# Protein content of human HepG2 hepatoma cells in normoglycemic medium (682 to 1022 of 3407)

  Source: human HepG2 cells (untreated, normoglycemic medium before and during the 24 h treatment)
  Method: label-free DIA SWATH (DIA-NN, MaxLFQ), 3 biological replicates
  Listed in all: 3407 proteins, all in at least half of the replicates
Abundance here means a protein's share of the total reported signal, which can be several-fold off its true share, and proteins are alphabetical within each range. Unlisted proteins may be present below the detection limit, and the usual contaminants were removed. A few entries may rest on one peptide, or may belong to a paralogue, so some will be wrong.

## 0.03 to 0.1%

| Gene name | Protein |
| --- | --- |
| ABCF1 | ATP-binding cassette sub-family F member 1 |
| ACSF2 | Medium-chain acyl-CoA ligase ACSF2, mitochondrial |
| ACSS1 | Acetyl-coenzyme A synthetase 2-like, mitochondrial |
| ADH7 | All-trans-retinol dehydrogenase [NAD(+)] ADH7 |
| ADSL | Adenylosuccinate lyase |
| AK4 | Adenylate kinase 4, mitochondrial |
| ALDH1A3 | Retinaldehyde dehydrogenase 3 |
| ANP32E | Acidic leucine-rich nuclear phosphoprotein 32 family member E |
| AP1B1 | AP-1 complex subunit beta-1 |
| AP1G1 | AP-1 complex subunit gamma-1 |
| AP2M1 | AP-2 complex subunit mu |
| AP3D1 | AP-3 complex subunit delta-1 |
| ARHGAP1 | Rho GTPase-activating protein 1 |
| ARL6IP5 | PRA1 family protein 3 |
| ATP2A2 | Sarcoplasmic/endoplasmic reticulum calcium ATPase 2 |
| ATP6V1A | V-type proton ATPase catalytic subunit A |
| ATXN2L | Ataxin-2-like protein |
| CDV3 | Protein CDV3 homolog |
| CNBP | CCHC-type zinc finger nucleic acid binding protein |
| COPZ1 | Coatomer subunit zeta-1 |
| COTL1 | Coactosin-like protein |
| CYB5A | Cytochrome b5 |
| DERA | Deoxyribose-phosphate aldolase |
| DNPH1 | 5-hydroxymethyl-dUMP N-hydrolase |
| ECPAS | Proteasome adapter and scaffold protein ECM29 |
| EFHD2 | EF-hand domain-containing protein D2 |
| EIF2S3 | Eukaryotic translation initiation factor 2 subunit 3 |
| EIF3K | Eukaryotic translation initiation factor 3 subunit K |
| EIF4E | Eukaryotic translation initiation factor 4E |
| EIF5B | Eukaryotic translation initiation factor 5B |
| ENTPD5 | Nucleoside diphosphate phosphatase ENTPD5 |
| ERP44 | Endoplasmic reticulum resident protein 44 |
| EWSR1 | RNA-binding protein EWS |
| F11R | Junctional adhesion molecule A |
| FARSB | Phenylalanine--tRNA ligase beta subunit |
| FKBP11 | Peptidyl-prolyl cis-trans isomerase FKBP11 |
| GFAP | Glial fibrillary acidic protein |
| GFM1 | Elongation factor G, mitochondrial |
| GGH | Gamma-glutamyl hydrolase |
| GLB1 | Beta-galactosidase |
| GNPDA1 | Glucosamine-6-phosphate deaminase 1 |
| hCG_16955 |  |
| HEL-S-100n | T-complex protein 1 subunit beta |
| HEL-S-164nA | Neutral alpha-glucosidase AB |
| HEL-S-303 | Platelet-activating factor acetylhydrolase IB subunit alpha2 |
| HEL-S-97n |  |
| HEXA | Beta-hexosaminidase subunit alpha |
| HPRT1 | Hypoxanthine-guanine phosphoribosyltransferase |
| IST1 | IST1 homolog |
| ITGB1 | Integrin beta-1 |
| KIAA1068 | NudC domain-containing protein 3 |
| LAMP1 | Lysosome-associated membrane glycoprotein 1 |
| LARP1 | La-related protein 1 |
| LONP1 | Lon protease homolog, mitochondrial |
| LRRC59 | Leucine-rich repeat-containing protein 59 |
| LRRK1 | Leucine-rich repeat serine/threonine-protein kinase 1 |
| LSM8 | U6 snRNA-associated Sm-like protein LSm8 |
| MAOB | Amine oxidase [flavin-containing] B |
| MCCC2 | Methylcrotonoyl-CoA carboxylase beta chain, mitochondrial |
| MCM2 | DNA replication licensing factor MCM2 |
| MLEC | Malectin |
| MRPL19 | Large ribosomal subunit protein bL19m |
| MRPS23 | Small ribosomal subunit protein mS23 |
| MST065 |  |
| MYO1C | Unconventional myosin-Ic |
| NCSTN | Nicastrin |
| NDUFA13 | NADH dehydrogenase [ubiquinone] 1 alpha subcomplex subunit 13 |
| NOP56 | Nucleolar protein 56 |
| NSDHL | Sterol-4-alpha-carboxylate 3-dehydrogenase, decarboxylating |
| NSFL1C | NSFL1 cofactor p47 |
| NUP153 | Nuclear pore complex protein Nup153 |
| PFAS | Phosphoribosylformylglycinamidine synthase |
| PGM3 | Phosphoacetylglucosamine mutase |
| PHF5A | PHD finger-like domain-containing protein 5A |
| PLEC | Plectin |
| PMPCA | Mitochondrial-processing peptidase subunit alpha |
| PPIF | Peptidyl-prolyl cis-trans isomerase F, mitochondrial |
| PPIL1 | Peptidyl-prolyl cis-trans isomerase-like 1 |
| PSAP | Prosaposin |
| PSMD1 | 26S proteasome non-ATPase regulatory subunit 1 |
| PSMF1 | Proteasome inhibitor PI31 subunit |
| PUF60 | Poly(U)-binding-splicing factor PUF60 |
| PYGL | Glycogen phosphorylase, liver form |
| QDPR | Dihydropteridine reductase |
| RAB35 | Ras-related protein Rab-35 |
| RBM14 | RNA-binding protein 14 |
| RBM25 | RNA-binding protein 25 |
| RNPEP | Aminopeptidase B |
| RPL7 | Large ribosomal subunit protein uL30 |
| RPS23 | Small ribosomal subunit protein uS12 |
| SAFB | Scaffold attachment factor B1 |
| SF3A1 | Splicing factor 3A subunit 1 |
| SF3B3 | Splicing factor 3B subunit 3 |
| SFXN1 | Sideroflexin-1 |
| SH3GL1 | Endophilin-A2 |
| SLC25A10 | Mitochondrial dicarboxylate carrier |
| SLC25A11 | Mitochondrial 2-oxoglutarate/malate carrier protein |
| SMC3 | Structural maintenance of chromosomes protein 3 |
| SSRP1 | FACT complex subunit SSRP1 |
| STAT3 | Signal transducer and activator of transcription 3 |
| STOML2 | Stomatin-like protein 2, mitochondrial |
| STON2 | Stonin-2 |
| SUCLG2 | Succinate--CoA ligase [GDP-forming] subunit beta, mitochondrial |
| TARS |  |
| TBCB | Tubulin-folding cofactor B |
| TMED10 | Transmembrane emp24 domain-containing protein 10 |
| TMX1 | Thioredoxin-related transmembrane protein 1 |
| UBA2 | SUMO-activating enzyme subunit 2 |
| VAPB | Vesicle-associated membrane protein-associated protein B/C |
| WDR43 | WD repeat-containing protein 43 |
| YBX1 | Y-box-binding protein 1 |
| YWHAH | 14-3-3 protein eta |

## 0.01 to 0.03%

| Gene name | Description |
| --- | --- |
| ABCB6 | ATP-binding cassette sub-family B member 6 |
| ABCE1 | ATP-binding cassette sub-family E member 1 |
| ACSL5 | Long-chain-fatty-acid--CoA ligase 5 |
| ACTN2 | Alpha-actinin-2 |
| ACTR1A | Alpha-centractin |
| ADD3 | Gamma-adducin |
| ADI1 | Acireductone dioxygenase |
| AGRN | Agrin |
| AIP | AH receptor-interacting protein |
| AK1 | Adenylate kinase isoenzyme 1 |
| ALDH3A2 | Aldehyde dehydrogenase family 3 member A2 |
| ALDH5A1 | Succinate-semialdehyde dehydrogenase, mitochondrial |
| ANPEP | Aminopeptidase N |
| ANXA11 | Annexin A11 |
| APEH | Acylamino-acid-releasing enzyme |
| API5 | Apoptosis inhibitor 5 |
| ARF1 | ADP-ribosylation factor 1 |
| ARL1 | ADP-ribosylation factor-like protein 1 |
| ARPC5L | Actin-related protein 2/3 complex subunit 5-like protein |
| ASL | Argininosuccinate lyase |
| ASPH | Aspartyl/asparaginyl beta-hydroxylase |
| ATAD3A | ATPase family AAA domain-containing protein 3A |
| ATP1A1 | Sodium/potassium-transporting ATPase subunit alpha-1 |
| ATP5J |  |
| ATP6V1E1 | V-type proton ATPase subunit E 1 |
| BTF3 | Transcription factor BTF3 |
| BZW2 | eIF5-mimic protein 1 |
| CAPNS1 | Calpain small subunit 1 |
| CAPRIN1 | Caprin-1 |
| CARHSP1 | Calcium-regulated heat-stable protein 1 |
| CDC27 | Cell division cycle protein 27 homolog |
| CFL2 | Cofilin-2 |
| CHDH | Choline dehydrogenase, mitochondrial |
| CIAPIN1 | Anamorsin |
| CLIC4 | Chloride intracellular channel protein 4 |
| CLUH | Clustered mitochondria protein homolog |
| COLGALT1 | Procollagen galactosyltransferase 1 |
| CSNK2B | Casein kinase II subunit beta |
| CTNNBL1 | Beta-catenin-like protein 1 |
| CTPS1 | CTP synthase 1 |
| DARS2 | Aspartate--tRNA ligase, mitochondrial |
| DBN1 | Drebrin |
| DDX18 | ATP-dependent RNA helicase DDX18 |
| DDX27 | Probable ATP-dependent RNA helicase DDX27 |
| DECR1 | 2,4-dienoyl-CoA reductase [(3E)-enoyl-CoA-producing], mitochondrial |
| DEK | Protein DEK |
| DIAPH1 | Protein diaphanous homolog 1 |
| DKFZp434F152 | Uncharacterized protein DKFZp434F152 |
| DNAJC3 | DnaJ homolog subfamily C member 3 |
| DNM1 | Dynamin-1 |
| ECHDC1 | Ethylmalonyl-CoA decarboxylase |
| EEA1 | Early endosome antigen 1 |
| EEF1B2 | Elongation factor 1-beta |
| EIF3D | Eukaryotic translation initiation factor 3 subunit D |
| EIF3M | Eukaryotic translation initiation factor 3 subunit M |
| ELOB | Elongin-B |
| EMC1 | ER membrane protein complex subunit 1 |
| EML4-ALK |  |
| EPS8L2 | Epidermal growth factor receptor kinase substrate 8-like protein 2 |
| ERGIC1 | Endoplasmic reticulum-Golgi intermediate compartment protein 1 |
| FAM169A | Soluble lamin-associated protein of 75 kDa |
| FAM62A |  |
| FLNA | Filamin-A |
| FLOT1 | Flotillin-1 |
| GAA | Lysosomal alpha-glucosidase |
| GALM | Galactose mutarotase |
| GCDH | Glutaryl-CoA dehydrogenase, mitochondrial |
| GCLM | Glutamate--cysteine ligase regulatory subunit |
| GEMIN5 | Gem-associated protein 5 |
| GK | Glycerol kinase |
| GNB2 | Guanine nucleotide-binding protein G(I)/G(S)/G(T) subunit beta-2 |
| GTF2I | General transcription factor II-I |
| HACD3 | Very-long-chain (3R)-3-hydroxyacyl-CoA dehydratase 3 |
| hCG_1641044 |  |
| hCG_2001986 |  |
| HEL57 |  |
| HIBCH | 3-hydroxyisobutyryl-CoA hydrolase, mitochondrial |
| HMOX1 | Heme oxygenase 1 |
| HNRNPR | Heterogeneous nuclear ribonucleoprotein R |
| HSD17B12 | Very-long-chain 3-oxoacyl-CoA reductase |
| HSU53209 | Transformer-2 protein homolog alpha |
| HTRA2 | Serine protease HTRA2, mitochondrial |
| IDE | Insulin-degrading enzyme |
| IQGAP2 | Ras GTPase-activating-like protein IQGAP2 |
| ISYNA1 | Inositol-3-phosphate synthase 1 |
| ITGB5 | Integrin beta-5 |
| JPT1 | Jupiter microtubule associated homolog 1 |
| KPNA6 | Importin subunit alpha-7 |
| LAD1 | Ladinin-1 |
| LETM1 | Mitochondrial proton/calcium exchanger protein |
| LMO7 | LIM domain only protein 7 |
| LRPAP1 | Alpha-2-macroglobulin receptor-associated protein |
| LSS | Lanosterol synthase |
| LYPLA2 | Acyl-protein thioesterase 2 |
| LZIC | Protein LZIC |
| M6PR | Cation-dependent mannose-6-phosphate receptor |
| MANF | Mesencephalic astrocyte-derived neurotrophic factor |
| MAP3K3 | Mitogen-activated protein kinase kinase kinase 3 |
| MAPK13 | Mitogen-activated protein kinase 13 |
| MARS |  |
| MAT1A | S-adenosylmethionine synthase isoform type-1 |
| MCM5 | DNA replication licensing factor MCM5 |
| MCM6 | DNA replication licensing factor MCM6 |
| MGST1 | Microsomal glutathione S-transferase 1 |
| MIX23 | Protein MIX23 |
| MPZL1 | Myelin protein zero-like protein 1 |
| MRPL13 | Large ribosomal subunit protein uL13m |
| MRPL17 | Large ribosomal subunit protein bL17m |
| MRPL21 | Large ribosomal subunit protein bL21m |
| MRPL23 | Large ribosomal subunit protein uL23m |
| MRPL43 | Large ribosomal subunit protein mL43 |
| MRPL45 | Large ribosomal subunit protein mL45 |
| MRPS16 | Small ribosomal subunit protein bS16m |
| MRPS2 | Small ribosomal subunit protein uS2m |
| MVD | Diphosphomevalonate decarboxylase |
| MVP | Major vault protein |
| MXD3 | Max dimerization protein 3 |
| MYO3B | Myosin-IIIb |
| NAPA | Alpha-soluble NSF attachment protein |
| NDRG3 | Protein NDRG3 |
| NDUFA10 | NADH dehydrogenase [ubiquinone] 1 alpha subcomplex subunit 10, mitochondrial |
| NDUFA9 | NADH dehydrogenase [ubiquinone] 1 alpha subcomplex subunit 9, mitochondrial |
| NDUFS7 | NADH dehydrogenase [ubiquinone] iron-sulfur protein 7, mitochondrial |
| NHP2 | H/ACA ribonucleoprotein complex subunit 2 |
| NMT1 | Glycylpeptide N-tetradecanoyltransferase 1 |
| NNT | NAD(P) transhydrogenase, mitochondrial |
| NOL7 | U3 small nucleolar RNA-associated protein NOL7 |
| NUCB1 | Nucleobindin-1 |
| NUDT21 | Cleavage and polyadenylation specificity factor subunit 5 |
| P4HA1 | Prolyl 4-hydroxylase subunit alpha-1 |
| PACSIN2 | Protein kinase C and casein kinase substrate in neurons protein 2 |
| PAPSS1 | Bifunctional 3'-phosphoadenosine 5'-phosphosulfate synthase 1 |
| PBDC1 | Protein PBDC1 |
| PDCD11 | Protein RRP5 homolog |
| PDCD6 | Programmed cell death protein 6 |
| PDS5A | Sister chromatid cohesion protein PDS5 homolog A |
| PFDN2 | Prefoldin subunit 2 |
| PFKL | ATP-dependent 6-phosphofructokinase, liver type |
| PFN2 | Profilin-2 |
| PGAM5 | Serine/threonine-protein phosphatase PGAM5, mitochondrial |
| PHGDH | D-3-phosphoglycerate dehydrogenase |
| PIPOX | Peroxisomal sarcosine oxidase |
| PLOD2 | Procollagen-lysine,2-oxoglutarate 5-dioxygenase 2 |
| PLS3 | Plastin-3 |
| PMM2 | Phosphomannomutase 2 |
| PMPCB | Mitochondrial-processing peptidase subunit beta |
| PPAT | Amidophosphoribosyltransferase |
| PPM1G | Protein phosphatase 1G |
| PPP1R7 | Protein phosphatase 1 regulatory subunit 7 |
| PPT1 | Palmitoyl-protein thioesterase 1 |
| PRPF8 | Pre-mRNA-processing-splicing factor 8 |
| PSMC5 | 26S proteasome regulatory subunit 8 |
| PSPC1 | Paraspeckle component 1 |
| PTPA | Serine/threonine-protein phosphatase 2A activator |
| PWWP4 | Putative PWWP domain-containing DNA repair factor 4 |
| PYCR1 | Pyrroline-5-carboxylate reductase 1, mitochondrial |
| RAB14 | Ras-related protein Rab-14 |
| RAB21 | Ras-related protein Rab-21 |
| RAVER1 | Ribonucleoprotein PTB-binding 1 |
| RDX | Radixin |
| RNASET2 | Ribonuclease T2 |
| ROCK2 | Rho-associated protein kinase 2 |
| RPL18A | Large ribosomal subunit protein eL20 |
| RPL3 | Large ribosomal subunit protein uL3 |
| RPL32 | Large ribosomal subunit protein eL32 |
| RPL34 | Large ribosomal subunit protein eL34 |
| RRM1 | Ribonucleoside-diphosphate reductase large subunit |
| RSU1 | Ras suppressor protein 1 |
| RTN4 | Reticulon-4 |
| SAMHD1 | Deoxynucleoside triphosphate triphosphohydrolase SAMHD1 |
| SAR1A | Small COPII coat GTPase SAR1A |
| SCARB1 | Scavenger receptor class B member 1 |
| SEC23A | Protein transport protein Sec23A |
| SEC24C | Protein transport protein Sec24C |
| SF1 | Splicing factor 1 |
| SFRS5 |  |
| SFXN3 | Sideroflexin-3 |
| SLC16A1 | Monocarboxylate transporter 1 |
| SLC25A4 | ADP/ATP translocase 1 |
| SLC39A14 | Metal cation symporter ZIP14 |
| SNRNP200 | U5 small nuclear ribonucleoprotein 200 kDa helicase |
| SNRPD3 | Small nuclear ribonucleoprotein Sm D3 |
| SNX1 | Sorting nexin-1 |
| SNX12 | Sorting nexin-12 |
| SNX13 | Sorting nexin-13 |
| SNX5 | Sorting nexin-5 |
| SPR | Sepiapterin reductase |
| SRM | Spermidine synthase |
| SRPRB | Signal recognition particle receptor subunit beta |
| SRRT | Serrate RNA effector molecule homolog |
| SRSF10 | Serine/arginine-rich splicing factor 10 |
| SSBP1 | Single-stranded DNA-binding protein, mitochondrial |
| STRAP | Serine-threonine kinase receptor-associated protein |
| SUPT16H | FACT complex subunit SPT16 |
| SYNGR2 | Synaptogyrin-2 |
| TAPBP | Tapasin |
| TBCE | Tubulin-specific chaperone E |
| TFB1M | Dimethyladenosine transferase 1, mitochondrial |
| THOP1 | Thimet oligopeptidase |
| THYN1 | Thymocyte nuclear protein 1 |
| TJP2 | Tight junction protein 2 |
| TMEM214 | Transmembrane protein 214 |
| TOP2A | DNA topoisomerase 2-alpha |
| TPP2 | Tripeptidyl-peptidase 2 |
| TRAPPC3 | Trafficking protein particle complex subunit 3 |
| TRMT112 | Multifunctional methyltransferase subunit TRM112-like protein |
| TTC1 | Tetratricopeptide repeat protein 1 |
| TTN | Titin |
| TUBB6 | Tubulin beta-6 chain |
| TXNDC |  |
| TXNRD1 | Thioredoxin reductase 1, cytoplasmic |
| U2SURP | U2 snRNP-associated SURP motif-containing protein |
| UBAP2L | Ubiquitin-associated protein 2-like |
| UBE2Z | Ubiquitin-conjugating enzyme E2 Z |
| UBTF | Nucleolar transcription factor 1 |
| UCHL3 | Ubiquitin carboxyl-terminal hydrolase isozyme L3 |
| UGGT1 | UDP-glucose:glycoprotein glucosyltransferase 1 |
| UMPS | Uridine 5'-monophosphate synthase |
| UPF1 | Regulator of nonsense transcripts 1 |
| USP7 | Ubiquitin carboxyl-terminal hydrolase 7 |
| VASP | Vasodilator-stimulated phosphoprotein |
| VBP1 | Prefoldin subunit 3 |
| WARS |  |
| WDR74 | WD repeat-containing protein 74 |
| WDR77 | Methylosome protein WDR77 |
| YARS2 | Tyrosine--tRNA ligase, mitochondrial |
| YIPF4 | Protein YIPF4 |
| ZMPSTE24 | CAAX prenyl protease 1 homolog |
| ZNF207 | BUB3-interacting and GLEBS motif-containing protein ZNF207 |